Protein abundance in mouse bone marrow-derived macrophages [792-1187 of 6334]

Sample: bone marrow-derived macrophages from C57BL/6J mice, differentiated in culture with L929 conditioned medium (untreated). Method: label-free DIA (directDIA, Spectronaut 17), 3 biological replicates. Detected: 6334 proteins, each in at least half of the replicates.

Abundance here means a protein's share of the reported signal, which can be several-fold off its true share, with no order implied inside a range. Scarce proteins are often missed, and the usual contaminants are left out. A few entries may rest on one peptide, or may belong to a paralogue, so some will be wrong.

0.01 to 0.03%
* Aars1, Alanine--tRNA ligase, cytoplasmic
* Abcd3, ATP-binding cassette sub-family D member 3
* Abcf1, ATP-binding cassette sub-family F member 1
* Abr, Active breakpoint cluster region-related protein
* Acaa1a, 3-ketoacyl-CoA thiolase A, peroxisomal
* Acaa2, 3-ketoacyl-CoA thiolase, mitochondrial
* Acads, Short-chain specific acyl-CoA dehydrogenase, mitochondrial
* Acat1, Acetyl-CoA acetyltransferase, mitochondrial
* Acat2, Acetyl-CoA acetyltransferase, cytosolic
* Aco2, Aconitate hydratase, mitochondrial
* Acsl4, Long-chain-fatty-acid--CoA ligase 4
* Adh5, Alcohol dehydrogenase class-3
* Adsl, Adenylosuccinate lyase
* Ahcyl2, Putative adenosylhomocysteinase 3
* Akr1b7, Aldo-keto reductase family 1 member B7
* Aldh3b1, Aldehyde dehydrogenase family 3 member B1
* Aldoc, Fructose-bisphosphate aldolase C
* Alyref, THO complex subunit 4
* Amdhd2, N-acetylglucosamine-6-phosphate deacetylase
* Anp32a, Acidic leucine-rich nuclear phosphoprotein 32 family member A
* Anp32e, Acidic leucine-rich nuclear phosphoprotein 32 family member E
* Ap1m1, AP-1 complex subunit mu-1
* Ap2a2, AP-2 complex subunit alpha-2
* Ap3b1, AP-3 complex subunit beta-1
* Ap3d1, AP-3 complex subunit delta-1
* Ap3s1, AP-3 complex subunit sigma-1
* Apex1, DNA repair nuclease/redox regulator APEX1
* Apobr, Apolipoprotein B receptor
* Arf5, ADP-ribosylation factor 5
* Arhgap17, Rho GTPase-activating protein 17
* Arhgap45, Rho GTPase-activating protein 45
* Arl1, ADP-ribosylation factor-like protein 1
* Arl8b, ADP-ribosylation factor-like protein 8B
* Arpc5l, Actin-related protein 2/3 complex subunit 5-like protein
* Arpp19, cAMP-regulated phosphoprotein 19
* Arrb2, Beta-arrestin-2
* Asl, Argininosuccinate lyase
* Atg7, Ubiquitin-like modifier-activating enzyme ATG7
* Atl3, Atlastin-3
* Atp5f1d, ATP synthase F(1) complex subunit delta, mitochondrial
* Atp5if1, ATPase inhibitor, mitochondrial
* Atp5mk, ATP synthase F(0) complex subunit k, mitochondrial
* Atp5pf, ATP synthase peripheral stalk subunit F6, mitochondrial
* Atp6ap1, V-type proton ATPase subunit S1
* Atp6v1c2, V-type proton ATPase subunit C 2
* Atp6v1f, V-type proton ATPase subunit F
* Atr, Serine/threonine-protein kinase ATR
* Atxn2l, Ataxin-2-like protein
* Banf1, Barrier-to-autointegration factor
* Bin1, Myc box-dependent-interacting protein 1
* Brox, BRO1 domain-containing protein BROX
* Btf3, Transcription factor BTF3
* Bzw1, eIF5-mimic protein 2
* C5ar1, C5a anaphylatoxin chemotactic receptor 1
* Cab39, Calcium-binding protein 39
* Cacybp, Calcyclin-binding protein
* Calu, Calumenin
* Camk1d, Calcium/calmodulin-dependent protein kinase type 1D
* Camk2d, Calcium/calmodulin-dependent protein kinase type II subunit delta
* Cand1, Cullin-associated NEDD8-dissociated protein 1
* Capn1, Calpain-1 catalytic subunit
* Cars1, Cysteine--tRNA ligase, cytoplasmic
* Casp1, Caspase-1
* Casp8, Caspase-8
* Cast, Calpastatin
* Cat, Catalase
* Cbfb, Core-binding factor subunit beta
* Cbr1, Carbonyl reductase [NADPH] 1
* Ccl11, Eotaxin
* Ccl9, C-C motif chemokine 9
* Cd47, Leukocyte surface antigen CD47
* Cers2, Ceramide synthase 2
* Chmp5, Charged multivesicular body protein 5
* Ckap4, Cytoskeleton-associated protein 4
* Clip1, CAP-Gly domain-containing linker protein 1
* Cmpk2, UMP-CMP kinase 2, mitochondrial
* Comt, Catechol O-methyltransferase
* Cope, Coatomer subunit epsilon
* Coro1b, Coronin-1B
* Coro2a, Coronin-2A
* Cpt1a, Carnitine O-palmitoyltransferase 1, liver isoform
* Csde1, Cold shock domain-containing protein E1
* Cse1l, Exportin-2
* Csrp1, Cysteine and glycine-rich protein 1
* Ctbp1, C-terminal-binding protein 1
* Ctps1, CTP synthase 1
* Cyria, CYFIP-related Rac1 interactor A
* Cyth4, Cytohesin-4
* Dad1, Dolichyl-diphosphooligosaccharide--protein glycosyltransferase subunit DAD1
* Dars1, Aspartate--tRNA ligase, cytoplasmic
* Dbnl, Drebrin-like protein
* Dctn2, Dynactin subunit 2
* Dctn3, Dynactin subunit 3
* Ddb1, DNA damage-binding protein 1
* Ddi2, Protein DDI1 homolog 2
* Ddx1, ATP-dependent RNA helicase DDX1
* Ddx19a, ATP-dependent RNA helicase DDX19A
* Dhx15, ATP-dependent RNA helicase DHX15
* Diaph1, Protein diaphanous homolog 1
* Dlgap4, Disks large-associated protein 4
* Dnaja1, DnaJ homolog subfamily A member 1
* Dnajc3, DnaJ homolog subfamily C member 3
* Dnm1l, Dynamin-1-like protein
* Dnpep, Aspartyl aminopeptidase
* Dock2, Dedicator of cytokinesis protein 2
* Dpp3, Dipeptidyl peptidase 3
* Dusp3, Dual specificity protein phosphatase 3
* Dync1li1, Cytoplasmic dynein 1 light intermediate chain 1
* Dynll1, Dynein light chain 1, cytoplasmic
* Eea1, Early endosome antigen 1
* Eif1ax, Eukaryotic translation initiation factor 1A, X-chromosomal
* Eif2a, Eukaryotic translation initiation factor 2A
* Eif3d, Eukaryotic translation initiation factor 3 subunit D
* Eif3k, Eukaryotic translation initiation factor 3 subunit K
* Eif4b, Eukaryotic translation initiation factor 4B
* Eif4e, Eukaryotic translation initiation factor 4E
* Eif4g1, Eukaryotic translation initiation factor 4 gamma 1
* Eif4g2, Eukaryotic translation initiation factor 4 gamma 2
* Eif5, Eukaryotic translation initiation factor 5
* Eif5b, Eukaryotic translation initiation factor 5B
* Eloc, Elongin-C
* Emb, Embigin
* Eprs1, Bifunctional glutamate/proline--tRNA ligase
* Erap1, Endoplasmic reticulum aminopeptidase 1
* Erp44, Endoplasmic reticulum resident protein 44
* Etf1, Eukaryotic peptide chain release factor subunit 1
* Ewsr1, RNA-binding protein EWS
* Ezr, Ezrin
* Farsb, Phenylalanine--tRNA ligase beta subunit
* Fcer1g, High affinity immunoglobulin epsilon receptor subunit gamma
* Fcgr1, High affinity immunoglobulin gamma Fc receptor I
* Fkbp3, Peptidyl-prolyl cis-trans isomerase FKBP3
* Fkbp4, Peptidyl-prolyl cis-trans isomerase FKBP4
* Fyb1, FYN-binding protein 1
* G3bp1, Ras GTPase-activating protein-binding protein 1
* Galk1, Galactokinase
* Galk2, N-acetylgalactosamine kinase
* Gars1, Glycine--tRNA ligase
* Gart, Trifunctional purine biosynthetic protein adenosine-3
* Gclm, Glutamate--cysteine ligase regulatory subunit
* Get3, ATPase GET3
* Gla, Alpha-galactosidase A
* Glg1, Golgi apparatus protein 1
* Glod4, Glyoxalase domain-containing protein 4
* Glrx3, Glutaredoxin-3
* Gm2a, Ganglioside GM2 activator
* Gnai3, Guanine nucleotide-binding protein G(i) subunit alpha-3
* Gnl3, Guanine nucleotide-binding protein-like 3
* Gnpda2, Glucosamine-6-phosphate deaminase 2
* Gps1, COP9 signalosome complex subunit 1
* Grb2, Growth factor receptor-bound protein 2
* Gsr, Glutathione reductase, mitochondrial
* Hadh, Hydroxyacyl-coenzyme A dehydrogenase, mitochondrial
* Hadha, Trifunctional enzyme subunit alpha, mitochondrial
* Hcfc1, Host cell factor 1
* Hdac1, Histone deacetylase 1
* Hdgf, Hepatoma-derived growth factor
* Hmga2, High mobility group protein HMGI-C
* Hmgcs1, Hydroxymethylglutaryl-CoA synthase, cytoplasmic
* Hmox2, Heme oxygenase 2
* Hnrnph2, Heterogeneous nuclear ribonucleoprotein H2
* Hnrnpul2, Heterogeneous nuclear ribonucleoprotein U-like protein 2
* Hpgds, Hematopoietic prostaglandin D synthase
* Hsd17b11, Estradiol 17-beta-dehydrogenase 11
* Hspbp1, Hsp70-binding protein 1
* Hsph1, Heat shock protein 105 kDa
* Iars1, Isoleucine--tRNA ligase, cytoplasmic
* Ide, Insulin-degrading enzyme
* Ilk, Scaffold protein ILK
* Impdh2, Inosine-5'-monophosphate dehydrogenase 2
* Inpp5d, Phosphatidylinositol 3,4,5-trisphosphate 5-phosphatase 1
* Ipo7, Importin-7
* Iqgap2, Ras GTPase-activating-like protein IQGAP2
* Irgm1, Immunity-related GTPase family M protein 1
* Itga5, Integrin alpha-5
* Itga6, Integrin alpha-6
* Itgb1, Integrin beta-1
* Itgb6, Integrin beta-6
* Jpt1, Jupiter microtubule associated homolog 1
* Kars1, Lysine--tRNA ligase
* Khdrbs1, KH domain-containing, RNA-binding, signal transduction-associated protein 1
* Kpna3, Importin subunit alpha-4
* Kpna4, Importin subunit alpha-3
* Kras, GTPase KRas
* Lancl2, LanC-like protein 2
* Lbr, Delta(14)-sterol reductase LBR
* Lman1, Protein ERGIC-53
* Lnpep, Leucyl-cystinyl aminopeptidase
* Lpcat3, Lysophospholipid acyltransferase 5
* Lpxn, Leupaxin
* Lypla2, Acyl-protein thioesterase 2
* Macf1, Microtubule-actin cross-linking factor 1, isoforms 1/2/3/4
* Magoh, Protein mago nashi homolog
* Man2a1, Alpha-mannosidase 2
* Man2b2, Epididymis-specific alpha-mannosidase
* Manf, Mesencephalic astrocyte-derived neurotrophic factor
* Map1s, Microtubule-associated protein 1S
* Marcksl1, MARCKS-related protein
* Mars1, Methionine--tRNA ligase, cytoplasmic
* Mbnl2, Muscleblind-like protein 2
* Mcm2, DNA replication licensing factor MCM2
* Mcm4, DNA replication licensing factor MCM4
* Mcm6, DNA replication licensing factor MCM6
* Mlec, Malectin
* Mob1b, MOB kinase activator 1B
* Mocs3, Adenylyltransferase and sulfurtransferase MOCS3
* Mpdu1, Mannose-P-dolichol utilization defect 1 protein
* Msantd2, Myb/SANT-like DNA-binding domain-containing protein 2
* Msr1, Macrophage scavenger receptor types I and II
* Msra, Mitochondrial peptide methionine sulfoxide reductase
* Mta2, Metastasis-associated protein MTA2
* Mtap, S-methyl-5'-thioadenosine phosphorylase
* Mtdh, Protein LYRIC
* Myadm, Myeloid-associated differentiation marker
* Myg1, MYG1 exonuclease
* Myo1c, Unconventional myosin-Ic
* Myo1e, Unconventional myosin-Ie
* Myof, Myoferlin
* Naga, Alpha-N-acetylgalactosaminidase
* Nap1l4, Nucleosome assembly protein 1-like 4
* Naxe, NAD(P)H-hydrate epimerase
* Ncaph, Condensin complex subunit 2
* Nckap1l, Nck-associated protein 1-like
* Ndufs1, NADH-ubiquinone oxidoreductase 75 kDa subunit, mitochondrial
* Necap2, Adaptin ear-binding coat-associated protein 2
* Nedd8, Ubiquitin-like protein NEDD8
* Nfu1, NFU1 iron-sulfur cluster scaffold homolog, mitochondrial
* Nmt1, Glycylpeptide N-tetradecanoyltransferase 1
* Npc1, NPC intracellular cholesterol transporter 1
* Nrdc, Nardilysin
* Nsun2, RNA cytosine C(5)-methyltransferase NSUN2
* Nt5c, 5'(3')-deoxyribonucleotidase, cytosolic type
* Nucb1, Nucleobindin-1
* Nucb2, Nucleobindin-2
* Nudt21, Cleavage and polyadenylation specificity factor subunit 5
* Nup54, Nuclear pore complex protein Nup54
* Nup93, Nuclear pore complex protein Nup93
* Ola1, Obg-like ATPase 1
* Oxct1, Succinyl-CoA:3-ketoacid coenzyme A transferase 1, mitochondrial
* Pabpn1, Polyadenylate-binding protein 2
* Pacsin2, Protein kinase C and casein kinase substrate in neurons protein 2
* Pafah1b2, Platelet-activating factor acetylhydrolase IB subunit alpha2
* Parp1, Poly [ADP-ribose] polymerase 1
* Pcnp, PEST proteolytic signal-containing nuclear protein
* Pcyox1, Prenylcysteine oxidase 1
* Pcyt1a, Choline-phosphate cytidylyltransferase A
* Pdcd10, Programmed cell death protein 10
* Pdcd5, Programmed cell death protein 5
* Pdcd6, Programmed cell death protein 6
* Pdcd6ip, Programmed cell death 6-interacting protein
* Pdhb, Pyruvate dehydrogenase E1 component subunit beta, mitochondrial
* Pdia4, Protein disulfide-isomerase A4
* Pea15, Astrocytic phosphoprotein PEA-15
* Pfdn1, Prefoldin subunit 1
* Pfkp, ATP-dependent 6-phosphofructokinase, platelet type
* Pgm1, Phosphoglucomutase-1
* Pgm2, Phosphopentomutase
* Pgp, Glycerol-3-phosphate phosphatase
* Phgdh, D-3-phosphoglycerate dehydrogenase
* Pi4k2a, Phosphatidylinositol 4-kinase type 2-alpha
* Pld3, 5'-3' exonuclease PLD3
* Plekho2, Pleckstrin homology domain-containing family O member 2
* Plin3, Perilipin-3
* Plpbp, Pyridoxal phosphate homeostasis protein
* Pmm2, Phosphomannomutase 2
* Ppp1r18, Phostensin
* Ppp1r7, Protein phosphatase 1 regulatory subunit 7
* Ppp6r2, Serine/threonine-protein phosphatase 6 regulatory subunit 2
* Prc1, Protein regulator of cytokinesis 1
* Prkacb, cAMP-dependent protein kinase catalytic subunit beta
* Prpf19, Pre-mRNA-processing factor 19
* Psmb7, Proteasome subunit beta type-7
* Psmc4, 26S proteasome regulatory subunit 6B
* Psmc5, 26S proteasome regulatory subunit 8
* Psmc6, 26S proteasome regulatory subunit 10B
* Psmd4, 26S proteasome non-ATPase regulatory subunit 4
* Psmd6, 26S proteasome non-ATPase regulatory subunit 6
* Psmd7, 26S proteasome non-ATPase regulatory subunit 7
* Ptgr3, Prostaglandin reductase-3
* Pygb, Glycogen phosphorylase, brain form
* Qars1, Glutamine--tRNA ligase
* Qdpr, Dihydropteridine reductase
* Qki, KH domain-containing RNA-binding protein QKI
* Rab11b, Ras-related protein Rab-11B
* Rab1b, Ras-related protein Rab-1B
* Rab8b, Ras-related protein Rab-8B
* Rad23b, UV excision repair protein RAD23 homolog B
* Rangap1, Ran GTPase-activating protein 1
* Rap1b, Ras-related protein Rap-1b
* Rap2b, Ras-related protein Rap-2b
* Rbbp4, Histone-binding protein RBBP4
* Rbbp7, Histone-binding protein RBBP7
* Rbms1, RNA-binding motif, single-stranded-interacting protein 1
* Rbx1, E3 ubiquitin-protein ligase RBX1
* Rcc1, Regulator of chromosome condensation
* Rcc2, Protein RCC2
* Rdh11, Retinol dehydrogenase 11
* Rer1, Protein RER1
* Ripk3, Receptor-interacting serine/threonine-protein kinase 3
* Rnmt, mRNA cap guanine-N(7) methyltransferase
* Rnpep, Aminopeptidase B
* Rpl36a, Large ribosomal subunit protein eL42
* Rpl37a, Large ribosomal subunit protein eL43
* Rps29, Small ribosomal subunit protein uS14
* Rps6ka3, Ribosomal protein S6 kinase alpha-3
* Rragc, Ras-related GTP-binding protein C
* Rras, Ras-related protein R-Ras
* Rtcb, RNA-splicing ligase RtcB homolog
* Ruvbl1, RuvB-like 1
* S100a11, Protein S100-A11
* S100a13, Protein S100-A13
* Sacm1l, Phosphatidylinositol-3-phosphatase SAC1
* Sarnp, SAP domain-containing ribonucleoprotein
* Scpep1, Retinoid-inducible serine carboxypeptidase
* Sdcbp, Syntenin-1
* Sdha, Succinate dehydrogenase [ubiquinone] flavoprotein subunit, mitochondrial
* Sdhb, Succinate dehydrogenase [ubiquinone] iron-sulfur subunit, mitochondrial
* Sec23b, Protein transport protein Sec23B
* Septin2, Septin-2
* Sf3a3, Splicing factor 3A subunit 3
* Sf3b1, Splicing factor 3B subunit 1
* Sfxn3, Sideroflexin-3
* Sgta, Small glutamine-rich tetratricopeptide repeat-containing protein alpha
* Sh3glb1, Endophilin-B1
* Siglec1, Sialoadhesin
* Skap2, Src kinase-associated phosphoprotein 2
* Slc25a12, Electrogenic aspartate/glutamate antiporter SLC25A12, mitochondrial
* Slc25a24, Mitochondrial adenyl nucleotide antiporter SLC25A24
* Slc39a8, Metal cation symporter ZIP8
* Slc7a8, Large neutral amino acids transporter small subunit 2
* Snrnp70, U1 small nuclear ribonucleoprotein 70 kDa
* Snrpa, U1 small nuclear ribonucleoprotein A
* Snu13, NHP2-like protein 1
* Snx9, Sorting nexin-9
* Sp100, Nuclear autoantigen Sp-100
* Spr, Sepiapterin reductase
* Sqor, Sulfide:quinone oxidoreductase, mitochondrial
* Srsf10, Serine/arginine-rich splicing factor 10
* Srsf6, Serine/arginine-rich splicing factor 6
* Ssb, Lupus La protein homolog
* Ssr4, Translocon-associated protein subunit delta
* Stat6, Signal transducer and transcription activator 6
* Steap3, Metalloreductase STEAP3
* Strap, Serine-threonine kinase receptor-associated protein
* Sucla2, Succinate--CoA ligase [ADP-forming] subunit beta, mitochondrial
* Suclg1, Succinate--CoA ligase [ADP/GDP-forming] subunit alpha, mitochondrial
* Sumo3, Small ubiquitin-related modifier 3
* Surf4, Surfeit locus protein 4
* Syngr2, Synaptogyrin-2
* Tcea1, Transcription elongation factor A protein 1
* Tcp1, T-complex protein 1 subunit alpha
* Tfrc, Transferrin receptor protein 1
* Tm9sf2, Transmembrane 9 superfamily member 2
* Tm9sf4, Transmembrane 9 superfamily member 4
* Tmc5, Transmembrane channel-like protein 5
* Tmco1, Calcium load-activated calcium channel
* Tmed5, Transmembrane emp24 domain-containing protein 5
* Tmem109, Voltage-gated monoatomic cation channel TMEM109
* Tmem14c, Transmembrane protein 14C
* Tmem167a, Protein kish-A
* Tmod1, Tropomodulin-1
* Tmx1, Thioredoxin-related transmembrane protein 1
* Tmx3, Protein disulfide-isomerase TMX3
* Tnpo1, Transportin-1
* Tns3, Tensin-3
* Top1, DNA topoisomerase 1
* Tpd52l2, Tumor protein D54
* Tpp2, Tripeptidyl-peptidase 2
* Tra2b, Transformer-2 protein homolog beta
* Tram1, Translocating chain-associated membrane protein 1
* Trex1, Three-prime repair exonuclease 1
* Tsn, Translin
* Tuba1c, Tubulin alpha-1C chain
* Twf2, Twinfilin-2
* Txndc5, Thioredoxin domain-containing protein 5
* U2af2, Splicing factor U2AF 65 kDa subunit
* Ubap2l, Ubiquitin-associated protein 2-like
* Ube2k, Ubiquitin-conjugating enzyme E2 K
* Ube2l6, Ubiquitin/ISG15-conjugating enzyme E2 L6
* Ube2m, NEDD8-conjugating enzyme Ubc12
* Ubl7, Ubiquitin-like protein 7
* Ubxn1, UBX domain-containing protein 1
* Ufd1, Ubiquitin recognition factor in ER-associated degradation protein 1
* Unc93b1, Protein unc-93 homolog B1
* Uqcrc1, Cytochrome b-c1 complex subunit 1, mitochondrial
* Uqcrc2, Cytochrome b-c1 complex subunit 2, mitochondrial
* Uso1, General vesicular transport factor p115
* Usp14, Ubiquitin carboxyl-terminal hydrolase 14
* Vamp3, Vesicle-associated membrane protein 3
* Vapa, Vesicle-associated membrane protein-associated protein A
* Vps28, Vacuolar protein sorting-associated protein 28 homolog
* Vti1b, Vesicle transport through interaction with t-SNAREs homolog 1B
* Was, Actin nucleation-promoting factor WAS
* Xpo1, Exportin-1
* Yars1, Tyrosine--tRNA ligase, cytoplasmic
* Zyx, Zyxin